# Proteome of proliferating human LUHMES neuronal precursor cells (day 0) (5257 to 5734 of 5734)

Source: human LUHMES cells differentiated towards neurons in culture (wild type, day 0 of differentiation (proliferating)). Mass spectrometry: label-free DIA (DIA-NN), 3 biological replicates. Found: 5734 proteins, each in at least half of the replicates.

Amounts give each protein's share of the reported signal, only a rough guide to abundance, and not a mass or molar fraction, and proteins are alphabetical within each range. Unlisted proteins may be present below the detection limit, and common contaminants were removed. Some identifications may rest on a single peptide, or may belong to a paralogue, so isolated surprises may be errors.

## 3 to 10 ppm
Symbol	Name
ACBD7	Acyl-CoA-binding domain-containing protein 7
ADA	Adenosine deaminase
ADAM9	Disintegrin and metalloproteinase domain-containing protein 9
ADAT3	Probable inactive tRNA-specific adenosine deaminase-like protein 3
AIF1L	Allograft inflammatory factor 1-like
ALKBH1	Nucleic acid dioxygenase ALKBH1
ANKRD13A	Ankyrin repeat domain-containing protein 13A
ANLN	Anillin
ANXA2	Annexin A2
AP4S1	AP-4 complex subunit sigma-1
APC	Adenomatous polyposis coli protein
ARHGAP11A	Rho GTPase-activating protein 11A
ARHGAP19	Rho GTPase-activating protein 19
ARHGEF11	Rho guanine nucleotide exchange factor 11
ARHGEF12	Rho guanine nucleotide exchange factor 12
ARK2N	Protein ARK2N
ATL1	Atlastin-1
ATP2B2	Plasma membrane calcium-transporting ATPase 2
BANP	Protein BANP
BOLA3	BolA-like protein 3
BRAF	Serine/threonine-protein kinase B-raf
BRD7	Bromodomain-containing protein 7
C18orf32	UPF0729 protein C18orf32
C3orf38	Uncharacterized protein C3orf38
C5orf24	UPF0461 protein C5orf24
C6orf120	UPF0669 protein C6orf120
CALCOCO2	Calcium-binding and coiled-coil domain-containing protein 2
CAPN7	Calpain-7
CCDC77	Coiled-coil domain-containing protein 77
CCDC8	Coiled-coil domain-containing protein 8
CCNF	Cyclin-F
CDC6	Cell division control protein 6 homolog
CDK5RAP2	CDK5 regulatory subunit-associated protein 2
CDYL	Chromodomain Y-like protein
CEND1	Cell cycle exit and neuronal differentiation protein 1
CENPI	Centromere protein I
CEP55	Centrosomal protein of 55 kDa
CEP83	Centrosomal protein of 83 kDa
CEP85	Centrosomal protein of 85 kDa
CFAP410	Cilia- and flagella-associated protein 410
CGN	Cingulin
CHD9	Chromodomain-helicase-DNA-binding protein 9
CHPF	Chondroitin sulfate synthase 2
CIBAR2	CBY1-interacting BAR domain-containing protein 2
CLSPN	Claspin
CNKSR2	Connector enhancer of kinase suppressor of ras 2
CNOT6L	CCR4-NOT transcription complex subunit 6-like
COMMD1	COMM domain-containing protein 1
CPPED1	Serine/threonine-protein phosphatase CPPED1
CRADD	Death domain-containing protein CRADD
CTSF	Cathepsin F
CYP20A1	Cytochrome P450 20A1
DCAF5	DDB1- and CUL4-associated factor 5
DDX59	Probable ATP-dependent RNA helicase DDX59
DENND4C	DENN domain-containing protein 4C
DHX32	Putative pre-mRNA-splicing factor ATP-dependent RNA helicase DHX32
DIP2A	Disco-interacting protein 2 homolog A
DIPK2A	Divergent protein kinase domain 2A
DNAJC16	DnaJ homolog subfamily C member 16
DNAL1	Dynein axonemal light chain 1
DOCK6	Dedicator of cytokinesis protein 6
DPP10	Inactive dipeptidyl peptidase 10
DTD2	D-aminoacyl-tRNA deacylase 2
DUSP9	Dual specificity protein phosphatase 9
E2F4	Transcription factor E2F4
EEPD1	Endonuclease/exonuclease/phosphatase family domain-containing protein 1
ELP4	Elongator complex protein 4
EPB41L5	Band 4.1-like protein 5
ESCO2	N-acetyltransferase ESCO2
ETV3	ETS translocation variant 3
EXOC6	Exocyst complex component 6
FAM210A	Protein FAM210A
FAM76B	Protein FAM76B
FANCG	Fanconi anemia group G protein
FBXL20	F-box/LRR-repeat protein 20
FBXO44	F-box only protein 44
FBXO5	F-box only protein 5
FCHO2	F-BAR domain only protein 2
FEM1B	Protein fem-1 homolog B
FGFBP3	Fibroblast growth factor-binding protein 3
FIGNL2	Fidgetin-like protein 2
FKBP15	FK506-binding protein 15
FMNL3	Formin-like protein 3
FOXJ3	Forkhead box protein J3
FYCO1	FYVE and coiled-coil domain-containing protein 1
GALNT5	Polypeptide N-acetylgalactosaminyltransferase 5
GDPD1	Lysophospholipase D GDPD1
GIT2	ARF GTPase-activating protein GIT2
GM2A	Ganglioside GM2 activator
GOLPH3L	Golgi phosphoprotein 3-like
GPATCH8	G patch domain-containing protein 8
GPC2	Glypican-2
GPRC5C	G-protein coupled receptor family C group 5 member C
GPRIN1	G protein-regulated inducer of neurite outgrowth 1
GREB1	Protein GREB1
GSTM4	Glutathione S-transferase Mu 4
GXYLT1	Glucoside xylosyltransferase 1
HABP4	Intracellular hyaluronan-binding protein 4
HAUS3	HAUS augmin-like complex subunit 3
HAUS8	HAUS augmin-like complex subunit 8
HLCS	Biotin--protein ligase
HSF2	Heat shock factor protein 2
ICE2	Little elongation complex subunit 2
ICOSLG	ICOS ligand
IFT81	Intraflagellar transport protein 81 homolog
IGF1R	Insulin-like growth factor 1 receptor
IMMP2L	Mitochondrial inner membrane protease subunit 2
ING1	Inhibitor of growth protein 1
INPPL1	Phosphatidylinositol 3,4,5-trisphosphate 5-phosphatase 2
IP6K1	Inositol hexakisphosphate kinase 1
IQCB1	IQ calmodulin-binding motif-containing protein 1
ITPRIPL1	Inositol 1,4,5-trisphosphate receptor-interacting protein-like 1
KCTD3	BTB/POZ domain-containing protein KCTD3
KDM4B	Lysine-specific demethylase 4B
KDM5A	Lysine-specific demethylase 5A
KIAA1217	Sickle tail protein homolog
KIF20B	Kinesin-like protein KIF20B
KLF13	Krueppel-like factor 13
KRIT1	Krev interaction trapped protein 1
LDLRAP1	Low density lipoprotein receptor adapter protein 1
LENG8	Leukocyte receptor cluster member 8
LGMN	Legumain
LLGL2	LLGL scribble cell polarity complex component 2
LRRC14	Leucine-rich repeat-containing protein 14
MAB21L1	Putative nucleotidyltransferase MAB21L1
MAF1	Repressor of RNA polymerase III transcription MAF1 homolog
MALT1	Mucosa-associated lymphoid tissue lymphoma translocation protein 1
MAN1B1	Endoplasmic reticulum mannosyl-oligosaccharide 1,2-alpha-mannosidase
MAPKAPK2	MAP kinase-activated protein kinase 2
MARF1	Meiosis regulator and mRNA stability factor 1
MBD1	Methyl-CpG-binding domain protein 1
MBTD1	MBT domain-containing protein 1
MCEE	Methylmalonyl-CoA epimerase, mitochondrial
MED21	Mediator of RNA polymerase II transcription subunit 21
MED22	Mediator of RNA polymerase II transcription subunit 22
MED7	Mediator of RNA polymerase II transcription subunit 7
MED8	Mediator of RNA polymerase II transcription subunit 8
MEF2D	Myocyte-specific enhancer factor 2D
MEX3C	RNA-binding E3 ubiquitin-protein ligase MEX3C
MFAP4	Microfibril-associated glycoprotein 4
MGRN1	E3 ubiquitin-protein ligase MGRN1
MITD1	MIT domain-containing protein 1
MMADHC	Cobalamin trafficking protein CblD
MPC1	Mitochondrial pyruvate carrier 1
MRFAP1L2	MORF4 family associated protein 1 like 2
MTCL3	Microtubule cross-linking factor 3
MTG2	Mitochondrial ribosome-associated GTPase 2
MTNAP1	Mitochondrial nucleoid-associated protein 1
N4BP1	NEDD4-binding protein 1
NAA16	N-alpha-acetyltransferase 16, NatA auxiliary subunit
NAB1	NGFI-A-binding protein 1
NARF	Nuclear prelamin A recognition factor
NAV1	Neuron navigator 1
NAXD	ATP-dependent (S)-NAD(P)H-hydrate dehydratase
NBEAL1	Neurobeachin-like protein 1
NBEAL2	Neurobeachin-like protein 2
NDRG2	Protein NDRG2
NEK3	Serine/threonine-protein kinase Nek3
NFATC3	Nuclear factor of activated T-cells, cytoplasmic 3
NFX1	Transcriptional repressor NF-X1
NHSL1	NHS-like protein 1
NINJ1	Ninjurin-1
NOL3	Nucleolar protein 3
NR2C1	Nuclear receptor subfamily 2 group C member 1
NR6A1	Nuclear receptor subfamily 6 group A member 1
NRDE2	Nuclear exosome regulator NRDE2
NSD1	Histone-lysine N-methyltransferase, H3 lysine-36 specific
NSMAF	Protein FAN
NSRP1	Nuclear speckle splicing regulatory protein 1
NUBPL	Iron-sulfur cluster transfer protein NUBPL
NUDT10	Diphosphoinositol polyphosphate phosphohydrolase 3-alpha
NUDT15	Nucleotide triphosphate diphosphatase NUDT15
NUFIP1	FMR1-interacting protein NUFIP1
OTUD7B	OTU domain-containing protein 7B
OTX2	Homeobox protein OTX2
PACS2	Phosphofurin acidic cluster sorting protein 2
PAN2	PAN2-PAN3 deadenylation complex catalytic subunit PAN2
PAPOLG	Poly(A) polymerase gamma
PARS2	Probable proline--tRNA ligase, mitochondrial
PBX3	Pre-B-cell leukemia transcription factor 3
PCGF6	Polycomb group RING finger protein 6
PCK2	Phosphoenolpyruvate carboxykinase [GTP], mitochondrial
PCLO	Protein piccolo
PCP4L1	Purkinje cell protein 4-like protein 1
PDIA5	Protein disulfide-isomerase A5
PEX13	Peroxisomal membrane protein PEX13
PGAP4	GPI-N-acetylgalactosamine transferase PGAP4
PIGO	GPI ethanolamine phosphate transferase 3, catalytic subunit
PIK3CA	Phosphatidylinositol 4,5-bisphosphate 3-kinase catalytic subunit alpha isoform
PIK3R1	Phosphatidylinositol 3-kinase regulatory subunit alpha
PJA2	E3 ubiquitin-protein ligase Praja-2
PLP2	Proteolipid protein 2
PLPP3	Phospholipid phosphatase 3
PMAIP1	Phorbol-12-myristate-13-acetate-induced protein 1
POLR1H	DNA-directed RNA polymerase I subunit RPA12
POP5	Ribonuclease P/MRP protein subunit POP5
PPP1R17	Protein phosphatase 1 regulatory subunit 17
PRMT6	Protein arginine N-methyltransferase 6
PXK	PX domain-containing protein kinase-like protein
R3HCC1L	Coiled-coil domain-containing protein R3HCC1L
RAD9A	Cell cycle checkpoint control protein RAD9A
RALBP1	RalA-binding protein 1
RALGAPA2	Ral GTPase-activating protein subunit alpha-2
RANBP10	Ran-binding protein 10
RASAL2	Ras GTPase-activating protein nGAP
RBIS	Ribosomal biogenesis factor
RBMXL1	RNA binding motif protein, X-linked-like-1
REEP4	Receptor expression-enhancing protein 4
RERE	Arginine-glutamic acid dipeptide repeats protein
RFX7	DNA-binding protein RFX7
RHOC	Rho-related GTP-binding protein RhoC
RILPL1	RILP-like protein 1
RNASET2	Ribonuclease T2
RNF168	E3 ubiquitin-protein ligase RNF168
RNF170	E3 ubiquitin-protein ligase RNF170
RNF4	E3 ubiquitin-protein ligase RNF4
RPAP2	Putative RNA polymerase II subunit B1 CTD phosphatase RPAP2
RSPRY1	RING finger and SPRY domain-containing protein 1
RUSF1	RUS family member 1
SALL4	Sal-like protein 4
SCAI	Protein SCAI
SCYL3	Protein-associating with the carboxyl-terminal domain of ezrin
SH2D5	SH2 domain-containing protein 5
SHC2	SHC-transforming protein 2
SKA1	SKA complex subunit 1
SLC12A6	Solute carrier family 12 member 6
SLC16A2	Monocarboxylate transporter 8
SLC38A2	Sodium-coupled neutral amino acid symporter 2
SLC38A9	Neutral amino acid transporter 9
SLC39A1	Zinc transporter ZIP1
SLC4A10	Sodium-driven chloride bicarbonate exchanger
SLC4A2	Anion exchange protein 2
SLC9A1	Sodium/hydrogen exchanger 1
SMARCAL1	SWI/SNF-related matrix-associated actin-dependent regulator of chromatin subfamily A-like protein 1
SMIM11	Small integral membrane protein 11
SNAPC4	snRNA-activating protein complex subunit 4
SNUPN	Snurportin-1
SNX8	Sorting nexin-8
SOX11	Transcription factor SOX-11
SP1	Transcription factor Sp1
SPATA33	Spermatogenesis-associated protein 33
SPG11	Spatacsin
SPPL2B	Signal peptide peptidase-like 2B
SREK1IP1	Protein SREK1IP1
SRGAP3	SLIT-ROBO Rho GTPase-activating protein 3
SRSF8	Serine/arginine-rich splicing factor 8
STAMBPL1	AMSH-like protease
STIM1	Stromal interaction molecule 1
STK3	Serine/threonine-protein kinase 3
STON2	Stonin-2
SZRD1	SUZ RNA-binding domain-containing
TAB2	TGF-beta-activated kinase 1 and MAP3K7-binding protein 2
TAF1	Transcription initiation factor TFIID subunit 1
TAF1B	TATA box-binding protein-associated factor RNA polymerase I subunit B
TAF1C	TATA box-binding protein-associated factor RNA polymerase I subunit C
TAF2	Transcription initiation factor TFIID subunit 2
TANC1	Protein TANC1
TASOR	Protein TASOR
TCEAL7	Transcription elongation factor A protein-like 7
TCIRG1	V-type proton ATPase 116 kDa subunit a 3
TEFM	Transcription elongation factor, mitochondrial
TGOLN2	Trans-Golgi network integral membrane protein 2
THAP12	52 kDa repressor of the inhibitor of the protein kinase
TLK1	Serine/threonine-protein kinase tousled-like 1
TMBIM6	Bax inhibitor 1
TNRC6B	Trinucleotide repeat-containing gene 6B protein
TOP3B	DNA topoisomerase 3-beta-1
TRAPPC9	Trafficking protein particle complex subunit 9
TRIM44	Tripartite motif-containing protein 44
TRMU	Mitochondrial tRNA-specific 2-thiouridylase 1
TSPYL1	Testis-specific Y-encoded-like protein 1
TTC7B	Tetratricopeptide repeat protein 7B
TUBGCP5	Gamma-tubulin complex component 5
TUT1	Speckle targeted PIP5K1A-regulated poly(A) polymerase
UBE2F	NEDD8-conjugating enzyme UBE2F
UBN2	Ubinuclein-2
UBTD2	Ubiquitin domain-containing protein 2
UIMC1	BRCA1-A complex subunit RAP80
ULK3	Serine/threonine-protein kinase ULK3
USE1	Vesicle transport protein USE1
USP1	Ubiquitin carboxyl-terminal hydrolase 1
USP42	Ubiquitin carboxyl-terminal hydrolase 42
VAMP7	Vesicle-associated membrane protein 7
VEZF1	Vascular endothelial zinc finger 1
VMA22	Vacuolar ATPase assembly protein VMA22
VRK3	Serine/threonine-protein kinase VRK3
WDR62	WD repeat-containing protein 62
WDR83	WD repeat domain-containing protein 83
XPA	DNA repair protein complementing XP-A cells
YPEL5	Protein yippee-like 5
ZBED1	E3 SUMO-protein ligase ZBED1
ZBTB33	Transcriptional regulator Kaiso
ZBTB46	Zinc finger and BTB domain-containing protein 46
ZCRB1	Zinc finger CCHC-type and RNA-binding motif-containing protein 1
ZFP36L2	mRNA decay activator protein ZFP36L2
ZFYVE26	Zinc finger FYVE domain-containing protein 26
ZFYVE9	Zinc finger FYVE domain-containing protein 9
ZIC5	Zinc finger protein ZIC 5
ZMYM1	Zinc finger MYM-type protein 1
ZNF146	Zinc finger protein OZF
ZNF292	Zinc finger protein 292
ZNF316	Zinc finger protein 316
ZNF48	Zinc finger protein 48
ZNF532	Zinc finger protein 532
ZNF627	Zinc finger protein 627
ZNF66	Zinc finger protein 66
ZNF770	Zinc finger protein 770

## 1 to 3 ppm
Gene	Protein name
AADAT	Kynurenine/alpha-aminoadipate aminotransferase, mitochondrial
ABCC9	ATP-binding cassette sub-family C member 9
ABHD6	Monoacylglycerol lipase ABHD6
ACAD11	Acyl-CoA dehydrogenase family member 11
ACOX3	Peroxisomal acyl-coenzyme A oxidase 3
AKAP11	A-kinase anchor protein 11
AMBRA1	Activating molecule in BECN1-regulated autophagy protein 1
AMER1	APC membrane recruitment protein 1
ANKRD11	Ankyrin repeat domain-containing protein 11
ANKRD40	Ankyrin repeat domain-containing protein 40
ANKRD52	Serine/threonine-protein phosphatase 6 regulatory ankyrin repeat subunit C
ANKRD54	Ankyrin repeat domain-containing protein 54
AP5B1	AP-5 complex subunit beta-1
ARFRP1	ADP-ribosylation factor-related protein 1
ARMC5	Armadillo repeat-containing protein 5
B4GALT7	Beta-1,4-galactosyltransferase 7
BRF1	Transcription factor IIIB 90 kDa subunit
BRI3	Membrane protein BRI3
BRWD1	Bromodomain and WD repeat-containing protein 1
BTBD2	BTB/POZ domain-containing protein 2
C16orf87	UPF0547 protein C16orf87
C18orf21	UPF0711 protein C18orf21
CABIN1	Calcineurin-binding protein cabin-1
CASC3	Protein CASC3
CCNT2	Cyclin-T2
CDAN1	Codanin-1
CDR2	Cerebellar degeneration-related protein 2
CENPX	Centromere protein X
CEP72	Centrosomal protein of 72 kDa
CETN3	Centrin-3
CHM	Rab proteins geranylgeranyltransferase component A 1
CHTF8	Chromosome transmission fidelity protein 8 homolog
CKAP2L	Cytoskeleton-associated protein 2-like
CLK1	Dual specificity protein kinase CLK1
CMTM7	CKLF-like MARVEL transmembrane domain-containing protein 7
CMTR2	Cap-specific mRNA (nucleoside-2'-O-)-methyltransferase 2
COA1	Cytochrome c oxidase assembly factor 1 homolog
CTNNAL1	Alpha-catulin
CXXC5	CXXC-type zinc finger protein 5
DCUN1D4	DCN1-like protein 4
DDX25	ATP-dependent RNA helicase DDX25
DGAT1	Diacylglycerol O-acyltransferase 1
DHDDS	Dehydrodolichyl diphosphate synthase complex subunit DHDDS
DNMT3B	DNA (cytosine-5)-methyltransferase 3B
DSN1	Kinetochore-associated protein DSN1 homolog
DTNBP1	Dysbindin
DUS2	tRNA-dihydrouridine(20) synthase [NAD(P)+]-like
EFNB2	Ephrin-B2
EHBP1L1	EH domain-binding protein 1-like protein 1
EPC1	Enhancer of polycomb homolog 1
EPC2	Enhancer of polycomb homolog 2
ERICH1	Glutamate-rich protein 1
EVL	Ena/VASP-like protein
FAAP100	Fanconi anemia core complex-associated protein 100
FAHD2B	Oxaloacetate tautomerase FAHD2B, mitochondrial
FANCA	Fanconi anemia group A protein
FBH1	F-box DNA helicase 1
FIRRM	FIGNL1-interacting regulator of recombination and mitosis
FOXO3	Forkhead box protein O3
FRMD4A	FERM domain-containing protein 4A
GOLGA5	Golgin subfamily A member 5
GRID1	Glutamate receptor ionotropic, delta-1
GRIPAP1	GRIP1-associated protein 1
GTF3A	Transcription factor IIIA
HAUS2	HAUS augmin-like complex subunit 2
HEATR5A	HEAT repeat-containing protein 5A
HMGXB4	HMG domain-containing protein 4
ICE1	Little elongation complex subunit 1
IFT172	Intraflagellar transport protein 172 homolog
IFT46	Intraflagellar transport protein 46 homolog
INIP	SOSS complex subunit C
INPP1	Inositol polyphosphate 1-phosphatase
INPP5A	Inositol polyphosphate-5-phosphatase A
INPP5B	Type II inositol 1,4,5-trisphosphate 5-phosphatase
IRAK1	Interleukin-1 receptor-associated kinase 1
KCTD10	BTB/POZ domain-containing adapter for CUL3-mediated RhoA degradation protein 3
KDELR2	ER lumen protein-retaining receptor 2
KDM5B	Lysine-specific demethylase 5B
KHNYN	Protein KHNYN
KIAA1671	Uncharacterized protein KIAA1671
KLHDC10	Kelch domain-containing protein 10
KLHL11	Kelch-like protein 11
KLHL12	Kelch-like protein 12
KLHL7	Kelch-like protein 7
KLHL8	Kelch-like protein 8
LAMC3	Laminin subunit gamma-3
LGALSL	Galectin-related protein
LRR1	Leucine-rich repeat protein 1
MAD2L1BP	MAD2L1-binding protein
MCOLN1	Mucolipin-1
MFSD12	Major facilitator superfamily domain-containing protein 12
MICU1	Calcium uptake protein 1, mitochondrial
MLLT10	Protein AF-10
MRTFB	Myocardin-related transcription factor B
MSANTD2	Myb/SANT-like DNA-binding domain-containing protein 2
NADK	NAD kinase
NHERF2	Na(+)/H(+) exchange regulatory cofactor NHE-RF2
NOTCH2	Neurogenic locus notch homolog protein 2
NUDT12	NAD-capped RNA hydrolase NUDT12
OBI1	ORC ubiquitin ligase 1
OFD1	Centriole and centriolar satellite protein OFD1
PACRGL	PACRG-like protein
PARP16	Protein mono-ADP-ribosyltransferase PARP16
PCNX3	Pecanex-like protein 3
PIBF1	Progesterone-induced-blocking factor 1
POM121	Nuclear envelope pore membrane protein POM 121
RAP2A	Ras-related protein Rap-2a
RAPGEF5	Rap guanine nucleotide exchange factor 5
RCCD1	RCC1 domain-containing protein 1
RETREG2	Reticulophagy regulator 2
RGS12	Regulator of G-protein signaling 12
RNASEH1	Ribonuclease H1
SALL2	Sal-like protein 2
SENP2	Sentrin-specific protease 2
SENP5	Sentrin-specific protease 5
SETD2	Histone-lysine N-methyltransferase SETD2
SLC26A2	Sulfate transporter
SLC27A3	Long-chain fatty acid transport protein 3
SLC33A1	Acetyl-coenzyme A transporter 1
SLC35F6	Solute carrier family 35 member F6
SP2	Transcription factor Sp2
SPR	Sepiapterin reductase
SPTY2D1	Protein SPT2 homolog
SUN2	SUN domain-containing protein 2
SUV39H2	Histone-lysine N-methyltransferase SUV39H2
TBC1D14	TBC1 domain family member 14
TEPSIN	AP-4 complex accessory subunit Tepsin
TERF1	Telomeric repeat-binding factor 1
TEX2	Testis-expressed protein 2
TEX30	Testis-expressed protein 30
TFDP1	Transcription factor Dp-1
TMEM131	Transmembrane protein 131
TMEM168	Transmembrane protein 168
TOPBP1	DNA topoisomerase 2-binding protein 1
TPCN1	Two pore channel protein 1
TRAPPC10	Trafficking protein particle complex subunit 10
TRIM11	E3 ubiquitin-protein ligase TRIM11
TRIM13	E3 ubiquitin-protein ligase TRIM13
TRIM41	E3 ubiquitin-protein ligase TRIM41
TRMT44	Probable tRNA (uracil-O(2)-)-methyltransferase
TTC3	E3 ubiquitin-protein ligase TTC3
WDR59	GATOR2 complex protein WDR59
WEE1	Wee1-like protein kinase
YAE1	Protein YAE1 homolog
ZBTB11	Zinc finger and BTB domain-containing protein 11
ZNF384	Zinc finger protein 384
ZNF451	E3 SUMO-protein ligase ZNF451
ZNF618	Zinc finger protein 618
ZNF658	Zinc finger protein 658
ZNF664	Zinc finger protein 664
ZNF696	Zinc finger protein 696
ZNF740	Zinc finger protein 740
ZNF791	Zinc finger protein 791

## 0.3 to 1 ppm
Gene name	Description
ABITRAM	Protein Abitram
C2CD2	C2 domain-containing protein 2
CDCA3	Cell division cycle-associated protein 3
CISD3	CDGSH iron-sulfur domain-containing protein 3, mitochondrial
DYNC2I1	Cytoplasmic dynein 2 intermediate chain 1
FAM193B	Protein FAM193B
GEN1	Flap endonuclease GEN homolog 1
GSDMD	Gasdermin-D
KCTD17	BTB/POZ domain-containing protein KCTD17
MED31	Mediator of RNA polymerase II transcription subunit 31
MSL3	MSL complex subunit 3
PHF12	PHD finger protein 12
RASIP1	Ras-interacting protein 1
REL	Proto-oncogene c-Rel
RFXAP	Regulatory factor X-associated protein
RNF185	E3 ubiquitin-protein ligase RNF185

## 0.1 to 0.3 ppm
Gene name	Protein name
NKX6-1	Homeobox protein Nkx-6.1
TMEM131L	Transmembrane protein 131-like